**MGAL_10B014486 Cofilin in Mytilus galloprovincialis [A0A8B6CVU1]**

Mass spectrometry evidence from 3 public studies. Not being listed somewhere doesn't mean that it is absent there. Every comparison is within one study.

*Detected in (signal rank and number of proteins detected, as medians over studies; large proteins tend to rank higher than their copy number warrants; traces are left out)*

  gill: no. 70 of 3600 (1 study)
  hemocytes: no. 67 of 1100 (1 study)
  oocytes: no. 270 of 2700 (1 study)